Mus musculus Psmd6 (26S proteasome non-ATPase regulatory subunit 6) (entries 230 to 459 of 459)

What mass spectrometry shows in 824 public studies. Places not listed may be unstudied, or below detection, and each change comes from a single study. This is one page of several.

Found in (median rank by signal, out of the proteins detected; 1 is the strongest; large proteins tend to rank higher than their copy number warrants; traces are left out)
• Hoxb8-derived neutrophils: #970 of 3900 (1 study)
• type II pneumocytes: #620 of 1600 (1 study)
• gastrocnemius muscle: #910 of 3400 (5 studies, 410 to 1400)
• Pfa1 embryonic fibroblasts: #680 of 1900 (1 study)
• colon: #900 of 3300 (12 studies, middle half 800 to 1000)
• left ventricle: #1100 of 4700 (6 studies, 750 to 1300)
• striatum: #1200 of 5400 (8 studies, middle half 900 to 1500)
• right ventricle: #1100 of 4800 (4 studies, 1000 to 1200)
• brainstem: #1100 of 5000 (2 studies, 560 to 1700)
• skeletal muscle: #940 of 3500 (14 studies, middle half 740 to 1000)
• lung: #1100 of 5000 (21 studies, middle half 900 to 1400)
• colonic mucus: #630 of 1500 (1 study)
• hippocampus: #1100 of 4200 (43 studies, middle half 950 to 1300)
• Paneth cells: #1100 of 4600 (1 study)
• EpH4 cells: #690 of 1800 (1 study)
• RAW264.7 cells (Mus musculus with Streptococcus suis): #870 of 2800 (1 study)
• heart: #1000 of 3800 (30 studies, middle half 830 to 1200)
• cultured hippocampal neurons: #1100 of 4400 (1 study)
• colon epithelial cells: #1100 of 4700 (5 studies, 680 to 1300)
• cerebral cortex: #1100 of 4500 (15 studies, middle half 950 to 1400)
• gastric epithelial cells: #1100 of 4400 (1 study)
• hippocampal slice culture: #700 of 1800 (1 study)
• Paneth cells (Mus musculus with Salmonella enterica): #1100 of 4600 (1 study)
• cerebral microvessels: #800 of 2300 (1 study)
• olfactory bulb: #1000 of 3600 (3 studies, 560 to 1100)
• epididymal white adipose tissue: #1200 of 4800 (5 studies, 750 to 1400)
• bone marrow-derived macrophages (Mus musculus with Mycobacterium avium): #790 of 2100 (1 study)
• muscle stem cells: #1300 of 5900 (2 studies, 1100 to 1500)
• aortic root: #850 of 2400 (1 study)
• 8-cell embryo: #750 of 1900 (4 studies, 650 to 1100)
• aorta: #1100 of 4400 (3 studies, 570 to 1400)
• metaphase II oocytes: #700 of 1600 (1 study)
• sublingual gland: #1100 of 3900 (1 study)
• stomach: #1500 of 7700 (3 studies, 1200 to 1600)
• dentate gyrus granule cell layer: #1100 of 3700 (1 study)
• kidney glomerulus: #1600 of 8800 (1 study)
• dorsal root ganglion macrophages: #760 of 1900 (1 study)
• triceps brachii muscle: #790 of 2000 (1 study)
• subcutaneous white adipose tissue: #1400 of 6100 (3 studies, 1200 to 1700)
• saliva: #930 of 2700 (1 study)
• Y1 cells: #1000 of 3400 (1 study)
• liver endothelial cells: #1200 of 4100 (1 study)
• mammary tumor cells: #950 of 2800 (2 studies, 340 to 1600)
• retina: #1000 of 3100 (15 studies, middle half 810 to 1100)
• brown adipose tissue: #1200 of 4500 (10 studies, middle half 1000 to 1600)
• cecum: #1200 of 4200 (1 study)
• MIN6 cells: #1400 of 5600 (2 studies, 670 to 2100)
• tibialis anterior muscle: #820 of 2000 (3 studies, 620 to 880)
• large intestine: #1600 of 7300 (1 study)
• ventral tegmental area: #1000 of 3200 (1 study)
• adipose tissue: #1500 of 6500 (1 study)
• kidney (Mus musculus with Mouse kidney parvovirus): #840 of 2100 (1 study)
• KPK cells: #1100 of 3700 (1 study)
• skin: #950 of 2600 (4 studies, 780 to 1100)
• ML-1 cells: #1600 of 7000 (1 study)
• TtT/GF cells: #830 of 2000 (1 study)
• gonadal adipose tissue: #1500 of 6400 (1 study)
• bone marrow-derived dendritic cells (Mus musculus with Murine coronavirus): #950 of 2600 (1 study)
• corpus callosum: #1300 of 5100 (2 studies, 1100 to 1600)
• prostate: #1100 of 3100 (2 studies, 1000 to 1100)
• cortex: #970 of 2500 (5 studies, 440 to 1200)
• nucleus accumbens: #1200 of 3600 (2 studies, 1100 to 1200)
• submandibular gland: #1200 of 3900 (1 study)
• subcutaneous adipose tissue: #1500 of 6200 (2 studies, 1100 to 2000)
• intestinal epithelial cells: #1700 of 7300 (1 study)
• lacrimal gland: #750 of 1500 (1 study)
• sciatic nerve: #1500 of 5500 (6 studies, 440 to 2900)
• LSK hematopoietic stem and progenitor cells: #770 of 1500 (1 study)
• hepatocellular carcinoma tumor: #660 of 1100 (1 study)
• 1-cell embryo: #900 of 2000 (2 studies, 700 to 1100)
• splenic CD4+ T cells: #850 of 1700 (1 study)
• 4-cell embryo: #860 of 1700 (4 studies, 660 to 1200)
• colon crypt stem cells: #840 of 1600 (1 study)
• cardiomyocytes: #900 of 1800 (3 studies, 540 to 1000)
• spinal cord: #1200 of 3300 (5 studies, 410 to 1600)
• kidney cortex: #890 of 1700 (2 studies, 620 to 1200)
• 2-cell embryo: #930 of 1800 (2 studies, 720 to 1100)
• heart infarct border zone: #1200 of 2900 (1 study)
• colon absorptive progenitor cells: #900 of 1600 (1 study)
• visceral adipose tissue: #1800 of 6300 (2 studies, 1000 to 2600)
• synovial fluid: #1000 of 2000 (1 study)
• trachea: #770 of 1100 (1 study)
• cortical projection neurons: #870 of 1400 (1 study)
• pulmonary artery smooth muscle cells: #1100 of 2200 (1 study)
• tendon: #1300 of 3000 (2 studies, 1100 to 1500)
• suprachiasmatic nucleus: #920 of 1500 (1 study)
• dentate gyrus: #1500 of 3800 (2 studies, 1200 to 1800)
• primary hepatocytes: #1700 of 4900 (2 studies, 1200 to 2300)
• circle of Willis: #1600 of 4000 (1 study)
• glomerulus: #1800 of 5100 (4 studies, 680 to 2000)
• KP-1 cells: #1600 of 3600 (1 study)
• brain endothelial cells: #1700 of 4300 (5 studies, 1300 to 2100)
• colon enterocytes: #1000 of 1500 (1 study)
• colon epithelium (Mus musculus with Citrobacter rodentium): #2100 of 6300 (1 study)
• medial prefrontal cortex: #1400 of 2400 (1 study)
• blood plasma: #1400 of 2400 (1 study)
• cecal submucosal edema: #1300 of 2100 (1 study)
• ear dermis: #1300 of 2000 (1 study)
• back skin dermis: #1300 of 1900 (1 study)
• motor cortex: #1300 of 2100 (1 study)
• urine: #1300 of 2000 (1 study)
• cerebrospinal fluid: #1700 of 2800 (1 study)
• Purkinje cells: #1600 of 2600 (1 study)
• liver-recruited macrophages: #2400 of 4600 (1 study)

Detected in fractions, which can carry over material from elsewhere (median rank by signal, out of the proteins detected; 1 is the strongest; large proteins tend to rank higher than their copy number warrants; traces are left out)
• C2C12 cells, nucleus: #110 of 5800 (1 study)
• SCLC cells, extracellular vesicles: #120 of 2300 (1 study)
• neocortex, 80S ribosomes: #160 of 2200 (1 study)
• cortical neurons, membranes: #160 of 1900 (1 study)
• macrophages, ribosomes: #150 of 1400 (1 study)
• C2C12 cells, cytoplasm: #370 of 6900 (1 study)
• small intestinal epithelial cells, cytosol: #310 of 4900 (1 study)
• embryonic tissues, ribosomes: #110 of 570 (1 study)
• liver, extracellular vesicles: #190 of 1400 (1 study)
• embryonic stem cells, cytosol: #310 of 3300 (1 study)
• mesothelial cells, cytosol: #350 of 4200 (1 study)
• skeletal muscle, cytosol: #210 of 1500 (1 study)
• forebrain, ribosome-enriched fraction: #110 of 400 (1 study)
• primary myoblasts, cytoplasm: #350 of 3800 (1 study)
• brain microvessels, microvascular fragments: #600 of 9100 (1 study)
• embryonic stem cells, ribosome-associated proteins: #170 of 730 (1 study)
• J774 macrophages, light membranes: #360 of 3100 (1 study)
• embryonic stem cells, ribosome pellet: #170 of 730 (1 study)
• bone marrow neutrophils, neutrophil extracellular traps (Mus musculus with SFTS virus): #420 of 4200 (1 study)
• embryonic fibroblasts, cytoplasm: #290 of 2000 (1 study)
• astrocytes, culture medium: #380 of 3400 (1 study)
• bone marrow neutrophils, neutrophil extracellular traps: #470 of 4600 (1 study)
• bone marrow, cytoplasm: #610 of 7300 (1 study)
• neocortex, polysomes: #320 of 2000 (1 study)
• MH-S cells, extracellular vesicles: #490 of 4300 (1 study)
• liver, cytoplasm: #610 of 6600 (1 study)
• pancreas, soluble fraction: #480 of 4000 (1 study)
• gastrocnemius muscle, soluble fraction: #500 of 4300 (1 study)
• lung, nuclear extract: #670 of 7400 (1 study)
• GT1-7 cells, mitochondria: #480 of 3400 (1 study)
• hippocampus, cytosol: #730 of 7800 (1 study)
• cortical neuron soma, soma: #640 of 5800 (1 study)
• cerebral cortex, cytosol: #760 of 8200 (1 study)
• embryonic fibroblasts, membranes: #520 of 3700 (1 study)
• hepatic stellate cells, cytosol: #480 of 3100 (1 study)
• MC3T3-E1 cells, matrix vesicles: #360 of 1600 (1 study)
• cortical cultures, culture medium (Mus musculus with Human alphaherpesvirus 1): #460 of 2600 (1 study)
• GT1-7 cells, light organelle pellet: #540 of 3500 (1 study)
• heart, decellularized extracellular matrix: #470 of 2600 (1 study)
• iKras PDAC cells, OOPS organic phase: #520 of 2600 (1 study)
• brain endothelial cells, extracellular vesicles: #730 of 4900 (1 study)
• liver, nuclear extract: #850 of 6500 (1 study)
• primary hepatocytes, culture medium: #570 of 2900 (1 study)
• testis, 80S ribosomes: #400 of 1400 (1 study)
• mesothelial cells, membranes: #860 of 6000 (1 study)
• cytotoxic T cells, extracellular vesicles: #450 of 1500 (1 study)
• small intestinal epithelial cells, membranes: #920 of 6400 (1 study)
• Engelbreth-Holm-Swarm sarcoma, extracellular matrix: #470 of 1600 (1 study)
• cortical cultures, culture medium: #600 of 2500 (1 study)
• T-cell blasts, exosomes: #670 of 3100 (1 study)
• cortical neuron neurites, neurites: #840 of 4500 (1 study)
• liver, post-nuclear supernatant: #800 of 3800 (1 study)
• gonadal white adipocytes, culture medium: #1100 of 6900 (1 study)
• heart left ventricle, soluble fraction: #800 of 3800 (1 study)
• frontal cortex, synaptosomes: #720 of 3000 (1 study)
• hippocampus, synaptosomes: #930 of 4800 (3 studies, 440 to 1800)
• kidney, nuclear extract: #1100 of 7200 (1 study)
• T-cell blasts, T-cell immunological synaptosomes: #800 of 3300 (1 study)
• cancer-associated fibroblasts, culture medium: #810 of 3400 (1 study)
• pancreatic cancer cells, culture medium: #740 of 2800 (1 study)
• liver, membranes: #830 of 3500 (1 study)
• cerebral cortex, synaptoneurosomes: #1300 of 8600 (1 study)
• lung, extracellular vesicles: #870 of 3600 (1 study)
• 9091 pancreatic cancer cells, culture medium: #770 of 2700 (1 study)
• intestinal organoids, mitochondria: #760 of 2700 (1 study)
• 8661 pancreatic cancer cells, culture medium: #780 of 2600 (1 study)
• brain, extracellular vesicles: #920 of 3700 (1 study)
• retina photoreceptor segments, photoreceptor segments: #840 of 3000 (1 study)
• cerebral cortex, synaptosomes: #1200 of 6400 (2 studies, 990 to 1500)
• brain, synaptoneurosomes: #1100 of 4300 (1 study)
• brown adipose tissue, mitochondria: #1100 of 4300 (1 study)
• embryonic stem cells, nucleus: #1300 of 5400 (2 studies, 540 to 2000)
• stem cells, chromatin: #1100 of 4300 (1 study)
• embryonic stem cells, chromatin: #2000 of 7900 (1 study)
• striatum, synaptosomes: #2200 of 7800 (1 study)
• bone marrow, membranes: #2300 of 8500 (1 study)

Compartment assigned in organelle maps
• proteasome: kidney, liver, tibialis anterior muscle, E14TG2a cells

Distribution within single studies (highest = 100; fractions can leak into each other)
• blastocyst 100, morula 64, germinal vesicle oocytes 50, 8-cell embryo 41, down to 2-cell embryo 35
• liver 100, brain 56, kidney 45
• thymus 100, spleen 72, lung 16, kidney 8
• paw skin 100, dorsal root ganglion 66, dorsal spinal cord 42, sciatic nerve 31
• fractions of neural stem cells: cytosol 100, whole 54, nucleus 11
• retina 100, cone photoreceptors 29
• fractions of 4T1 cells: 2800 g pellet 100, small extracellular vesicles 57, large extracellular vesicles 52, blebbisomes 39, down to motile vesicles 8

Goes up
• primary B cells from mouse lymph nodes; activated vs naive: 1.7× (n=3)
• splenic CD23+ B cells from mice, purified and stimulated in vitro; TLR9 ligand added vs none, in wild-type B cells stimulated with anti-IgM and anti-CD40: 1.3× (n=4)
• splenic CD23+ B cells from mice, purified and stimulated in vitro; TLR9 ligand added vs none, in Rock1 knockout B cells stimulated with anti-IgM and anti-CD40: 1.3× (n=4)
• B cells purified from lymph nodes of adult C57BL/6 mice; anti-IgM (40 h) vs naive: 1.6× (n=3)
• B cells purified from lymph nodes of adult C57BL/6 mice; anti-IgM + anti-CD40 (40 h) vs naive: 1.6× (n=3)
• B cells purified from lymph nodes of adult C57BL/6 mice; anti-IgM + anti-CD40 + IL-4 (40 h) vs naive: 1.6× (n=3)
• epididymal visceral white adipose tissue of mice; 4 weeks high-fat diet then 4 weeks chow vs 8 weeks regular chow: 1.7× (n=5)
• hearts of 26-day-old Bud23 fl/fl mice; Bud23 knockout (Mck-Cre) vs Cre-negative littermate control: 1.7× (n=3)
• heart tissue of mice; heterozygous Chchd10 mutant knock-in vs wild type: 1.4× (n=4)
• heart of young mice; cardiac-specific Cox10 knockout vs wild type: 1.3× (n=5)
• oocyte-like cells (mini-oocytes) induced in culture from mouse embryonic stem cells vs fully grown oocytes collected from ovaries of mice; 4F mini-oocytes (day 21) vs in vivo fully grown oocytes: 1.6× (n=3)
• oocyte-like cells (mini-oocytes) induced in culture from mouse embryonic stem cells vs fully grown oocytes collected from ovaries of mice; 8F mini-oocytes (day 21) vs in vivo fully grown oocytes: 1.5× (n=3)
• YFP-high sorted Purkinje neurons of mice; Mfn2 knockout vs control, at 8 weeks: 1.6× (n=3)
• flow-sorted splenic CD4+ T cells from Plasmodium chabaudi-infected mice at day 6 of infection; activated (CD11a-positive) vs control (CD11a-negative) CD4+ T cells, in wild-type mice: 1.5× (n=3)
• flow-sorted splenic CD4+ T cells from Plasmodium chabaudi-infected mice at day 6 of infection; activated (CD11a-positive) vs control (CD11a-negative) CD4+ T cells, in P2rx7 knockout mice: 2.3× (n=3)

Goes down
• brain of C57BL/6J mice; 4 weeks vs 1 week of age: 1.6× (n=9)
• matrix vesicles isolated from extracellular matrix of MC3T3-E1 mouse osteoblast cultures; day 21 vs day 7 of osteogenic differentiation: 2.2× (n=3)

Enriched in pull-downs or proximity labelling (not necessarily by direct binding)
• immunoprecipitates from the cytoplasmic fraction of mouse B16 melanoma cells; anti-EZH2 pull-down vs IgG control: 3.2× (n=3)
• streptavidin pull-downs of biotinylated proteins from BV-2 mouse microglia expressing TurboID alone vs streptavidin pull-downs of biotinylated proteins from untransduced BV-2 mouse microglia; TurboID-expressing cells vs untransduced cells, both with biotin and PBS: quantified only in TurboID PBS (n=3)
• affinity pull-downs from cultured mouse cells; wild-type bait pull-down vs control pull-down: 2.5× (n=3)
• immunoprecipitates from lysed sciatic dorsal root ganglia of adult mice; AMPK-alpha pull-down vs normal IgG pull-down, after sham injury: 13× (n=2)
• immunoprecipitates from lysed sciatic dorsal root ganglia of adult mice; AMPK-alpha pull-down vs normal IgG pull-down, after sciatic nerve axotomy: 13× (n=2)
• streptavidin pull-downs from mouse embryonic stem cells stably expressing BirA* fusion proteins; BirA*-LSD1 pull-down vs BirA*-NLS, before retinoic acid: 4× (n=4)
• streptavidin pull-downs from mouse embryonic stem cells stably expressing BirA* fusion proteins; BirA*-LSD1 pull-down vs BirA*-NLS, retinoic acid for 24 h: 4.4× (n=4)
• anti-FLAG pull-downs from Eif4a2-knockout mouse embryonic stem cells; FLAG-Eif4a2 PTC pull-down vs empty FLAG vector: 5.6× (n=3)
• pull-downs with biotinylated peptides from sciatic nerve axoplasm of mice; R3 peptide pull-down vs A3 control peptide pull-down: quantified only in R3 peptide (n=3)
• pull-downs with biotinylated peptides from sciatic nerve axoplasm of mice; R4 peptide pull-down vs N4 control peptide pull-down: quantified only in R4 peptide (n=3)

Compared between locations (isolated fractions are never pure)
• extracellular vesicles from mouse 4T1 breast cancer cells; MoVes vs small EVs: 6.4× lower (n=3)
• extracellular vesicles from mouse 4T1 breast cancer cells; MoVes vs large EVs: 7.6× lower (n=3)
• Mus musculus; brain capillary fraction vs whole brain lysate: 3.1× lower (n=4)
• Mus musculus; isolated brain endothelial cells vs full brain tissue: 1.6× lower (n=4)
• Mus musculus; GFP-positive interneurons vs GFP-negative cells, both from sham mice: 1.7× higher (n=6)
• Mus musculus; dorsal spinal cord vs dorsal root ganglia: 1.5× lower (n=6)
• Mus musculus nuclear extract; kidney vs liver, ZT7: 1.6× lower (n=3)
• Mus musculus; liver vs brain: 1.8× higher (n=2)
• Mus musculus; liver vs brain: 1.6× higher (n=2)
• Mus musculus; lung vs kidney: 1.6× higher (n=3)
• mouse neural stem cells; nucleus vs whole cell input: 5× lower (n=4)
• mouse neural stem cells; nucleus vs cytosol: 9.2× lower (n=4)
• Mus musculus; epithelial cell-enriched fraction vs whole jejunum tissue: 1.6× lower (n=9)
• Mus musculus T-cell blasts; TIS vs parental cell lysate: 2× lower (n=3)
• soleus muscle of mice, dissected into parts; tendon vs muscle-tendon junction: 1.7× lower (n=4)